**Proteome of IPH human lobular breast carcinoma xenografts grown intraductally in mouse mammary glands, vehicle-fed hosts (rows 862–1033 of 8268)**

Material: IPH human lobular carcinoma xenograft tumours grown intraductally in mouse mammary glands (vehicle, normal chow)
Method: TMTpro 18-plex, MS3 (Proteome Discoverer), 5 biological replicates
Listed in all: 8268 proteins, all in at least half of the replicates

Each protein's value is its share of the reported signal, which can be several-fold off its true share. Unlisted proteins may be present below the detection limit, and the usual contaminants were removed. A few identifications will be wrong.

| Rank | Gene | Matched species | Share (%) |
| --- | --- | --- | --- |
| 862 | ATP5PO | Homo sapiens | 0.028 |
| 863 | NAE1 | Homo sapiens | 0.028 |
| 864 | RIPK1 | Homo sapiens | 0.028 |
| 865 | VAPB | Homo sapiens | 0.028 |
| 866 | GRB2 | Homo sapiens | 0.028 |
| 867 | HNRNPM | Homo sapiens | 0.028 |
| 868 | PTGES2 | Homo sapiens | 0.028 |
| 869 | CAPN1 | Homo sapiens | 0.028 |
| 870 | Nid1 | Mus musculus | 0.028 |
| 871 | LCP1 | Homo sapiens | 0.028 |
| 872 | HNRNPUL2 | Homo sapiens | 0.028 |
| 873 | MAP1S | Homo sapiens | 0.028 |
| 874 | Itih1 | Mus musculus | 0.028 |
| 875 | S100a10 | Mus musculus | 0.028 |
| 876 | PBXIP1 | Homo sapiens | 0.028 |
| 877 | ARMCX3 | Homo sapiens | 0.028 |
| 878 | LIPA | Homo sapiens | 0.028 |
| 879 | BZW2 | Homo sapiens | 0.028 |
| 880 | PTER | Homo sapiens | 0.028 |
| 881 | DCXR | Homo sapiens | 0.028 |
| 882 | FUS | Homo sapiens | 0.028 |
| 883 | PGP | Homo sapiens | 0.028 |
| 884 | Msi2 | Mus musculus | 0.028 |
| 885 | PFDN6 | Homo sapiens | 0.028 |
| 886 | BAG6 | Homo sapiens | 0.028 |
| 887 | PSMA2 | Homo sapiens | 0.028 |
| 888 | KMO | Homo sapiens | 0.028 |
| 889 | HSD17B2 | Homo sapiens | 0.028 |
| 890 | TRAF2 | Homo sapiens | 0.028 |
| 891 | RER1 | Homo sapiens | 0.028 |
| 892 | PYM1 | Homo sapiens | 0.028 |
| 893 | STXBP1 | Homo sapiens | 0.028 |
| 894 | RNF20 | Homo sapiens | 0.028 |
| 895 | Ptma | Mus musculus | 0.028 |
| 896 | Aco2 | Mus musculus | 0.028 |
| 897 | GDI1 | Homo sapiens | 0.028 |
| 898 | EIF4B | Homo sapiens | 0.028 |
| 899 | CCT8 | Homo sapiens | 0.027 |
| 900 | TXNDC12 | Homo sapiens | 0.027 |
| 901 | Glod4 | Mus musculus | 0.027 |
| 902 | GALM | Homo sapiens | 0.027 |
| 903 | SEC31A | Homo sapiens | 0.027 |
| 904 | Serpina1b | Mus musculus | 0.027 |
| 905 | YTHDF3 | Homo sapiens | 0.027 |
| 906 | SUCLG2 | Homo sapiens | 0.027 |
| 907 | ACOT9 | Homo sapiens | 0.027 |
| 908 | CSTB | Homo sapiens | 0.027 |
| 909 | Gsn | Mus musculus | 0.027 |
| 910 | UTRN | Homo sapiens | 0.027 |
| 911 | Dld | Mus musculus | 0.027 |
| 912 | PNN | Homo sapiens | 0.027 |
| 913 | RIGI | Homo sapiens | 0.027 |
| 914 | IRGQ | Homo sapiens | 0.027 |
| 915 | Lta4h | Mus musculus | 0.027 |
| 916 | GSTO1 | Homo sapiens | 0.027 |
| 917 | TPT1 | Homo sapiens | 0.027 |
| 918 | Plg | Mus musculus | 0.027 |
| 919 | GTF3C1 | Homo sapiens | 0.027 |
| 920 | Cyb5r3 | Mus musculus | 0.027 |
| 921 | DNMT1 | Homo sapiens | 0.027 |
| 922 | Fermt2 | Mus musculus | 0.027 |
| 923 | NMES1 | Homo sapiens | 0.027 |
| 924 | ABHD11 | Homo sapiens | 0.027 |
| 925 | INSR | Homo sapiens | 0.027 |
| 926 | RABEP1 | Homo sapiens | 0.027 |
| 927 | CYP20A1 | Homo sapiens | 0.027 |
| 928 | LYAR | Homo sapiens | 0.027 |
| 929 | TSPYL5 | Homo sapiens | 0.027 |
| 930 | DNAJA4 | Homo sapiens | 0.027 |
| 931 | Cfb | Mus musculus | 0.027 |
| 932 | ABAT | Homo sapiens | 0.027 |
| 933 | NUDT5 | Homo sapiens | 0.027 |
| 934 | FAM3C | Homo sapiens | 0.027 |
| 935 | ATP5PD | Homo sapiens | 0.027 |
| 936 | CALD1 | Homo sapiens | 0.027 |
| 937 | ALDH3A2 | Homo sapiens | 0.027 |
| 938 | HNRNPL | Homo sapiens | 0.026 |
| 939 | PPP1R21 | Homo sapiens | 0.026 |
| 940 | Ap2a2 | Mus musculus | 0.026 |
| 941 | EDF1 | Homo sapiens | 0.026 |
| 942 | PSMB2 | Homo sapiens | 0.026 |
| 943 | Vcl | Mus musculus | 0.026 |
| 944 | ACADM | Homo sapiens | 0.026 |
| 945 | KIF5B | Homo sapiens | 0.026 |
| 946 | RPL11 | Homo sapiens | 0.026 |
| 947 | EPS15L1 | Homo sapiens | 0.026 |
| 948 | NUTF2 | Homo sapiens | 0.026 |
| 949 | APEX1 | Homo sapiens | 0.026 |
| 950 | ST13 | Homo sapiens | 0.026 |
| 951 | RPS24 | Homo sapiens | 0.026 |
| 952 | HDLBP | Homo sapiens | 0.026 |
| 953 | Rab31 | Mus musculus | 0.026 |
| 954 | NUP54 | Homo sapiens | 0.026 |
| 955 | HMBS | Homo sapiens | 0.026 |
| 956 | RANBP1 | Homo sapiens | 0.026 |
| 957 | ECI2 | Homo sapiens | 0.026 |
| 958 | KIF3B | Homo sapiens | 0.026 |
| 959 | Snx12 | Mus musculus | 0.026 |
| 960 | Ldhb | Mus musculus | 0.026 |
| 961 | TPM4 | Homo sapiens | 0.026 |
| 962 | Kctd12 | Mus musculus | 0.026 |
| 963 | Hnrnpa2b1 | Mus musculus | 0.026 |
| 964 | CNP | Homo sapiens | 0.026 |
| 965 | HSPA5 | Homo sapiens | 0.026 |
| 966 | TP53BP1 | Homo sapiens | 0.026 |
| 967 | Capn2 | Mus musculus | 0.026 |
| 968 | Sf1 | Mus musculus | 0.026 |
| 969 | DDX60 | Homo sapiens | 0.026 |
| 970 | GOT1 | Homo sapiens | 0.026 |
| 971 | BPNT2 | Homo sapiens | 0.026 |
| 972 | UBE2H | Homo sapiens | 0.026 |
| 973 | PPP1R7 | Homo sapiens | 0.026 |
| 974 | UQCRFS1 | Homo sapiens | 0.026 |
| 975 | Serpinh1 | Mus musculus | 0.026 |
| 976 | FUBP3 | Homo sapiens | 0.026 |
| 977 | ARL1 | Homo sapiens | 0.026 |
| 978 | DDAH2 | Homo sapiens | 0.026 |
| 979 | AP3S1 | Homo sapiens | 0.026 |
| 980 | OXR1 | Homo sapiens | 0.026 |
| 981 | CSRP1 | Homo sapiens | 0.026 |
| 982 | THUMPD3 | Homo sapiens | 0.026 |
| 983 | SRSF3 | Homo sapiens | 0.026 |
| 984 | Ganab | Mus musculus | 0.026 |
| 985 | Uqcrc2 | Mus musculus | 0.026 |
| 986 | RPL10 | Homo sapiens | 0.026 |
| 987 | NDUFB10 | Homo sapiens | 0.026 |
| 988 | CLPP | Homo sapiens | 0.025 |
| 989 | UQCC2 | Homo sapiens | 0.025 |
| 990 | SPATS2L | Homo sapiens | 0.025 |
| 991 | Col6a2 | Mus musculus | 0.025 |
| 992 | NMD3 | Homo sapiens | 0.025 |
| 993 | ZFYVE16 | Homo sapiens | 0.025 |
| 994 | LRRC47 | Homo sapiens | 0.025 |
| 995 | EPS15 | Homo sapiens | 0.025 |
| 996 | PLXNB2 | Homo sapiens | 0.025 |
| 997 | ACOT13 | Homo sapiens | 0.025 |
| 998 | CLTB | Homo sapiens | 0.025 |
| 999 | Ppwd1 | Mus musculus | 0.025 |
| 1000 | LANCL2 | Homo sapiens | 0.025 |
| 1001 | PSPC1 | Homo sapiens | 0.025 |
| 1002 | Tln1 | Mus musculus | 0.025 |
| 1003 | COPZ1 | Homo sapiens | 0.025 |
| 1004 | Clpx | Mus musculus | 0.025 |
| 1005 | SRRM2 | Homo sapiens | 0.025 |
| 1006 | Serpinb1a | Mus musculus | 0.025 |
| 1007 | ITGB1 | Homo sapiens | 0.025 |
| 1008 | Cast | Mus musculus | 0.025 |
| 1009 | MECP2 | Homo sapiens | 0.025 |
| 1010 | CAD | Homo sapiens | 0.025 |
| 1011 | KDM1A | Homo sapiens | 0.025 |
| 1012 | Eci1 | Mus musculus | 0.025 |
| 1013 | PGAM5 | Homo sapiens | 0.025 |
| 1014 | Atp6v0a1 | Mus musculus | 0.025 |
| 1015 | PSMB7 | Homo sapiens | 0.025 |
| 1016 | SMS | Homo sapiens | 0.025 |
| 1017 | VAPA | Homo sapiens | 0.025 |
| 1018 | NIBAN2 | Homo sapiens | 0.025 |
| 1019 | Ppa1 | Mus musculus | 0.025 |
| 1020 | ASH2L | Homo sapiens | 0.025 |
| 1021 | GPR89B | Homo sapiens | 0.025 |
| 1022 | BOLA2 | Homo sapiens | 0.025 |
| 1023 | COG1 | Homo sapiens | 0.025 |
| 1024 | Selenbp1 | Mus musculus | 0.025 |
| 1025 | Ptms | Mus musculus | 0.025 |
| 1026 | PSME3 | Homo sapiens | 0.025 |
| 1027 | MCM2 | Homo sapiens | 0.025 |
| 1028 | YLPM1 | Homo sapiens | 0.025 |
| 1029 | ILF3 | Homo sapiens | 0.025 |
| 1030 | SLC3A2 | Homo sapiens | 0.025 |
| 1031 | Mpz | Mus musculus | 0.025 |
| 1032 | SLC25A12 | Homo sapiens | 0.025 |
| 1033 | Kcnab2 | Mus musculus | 0.025 |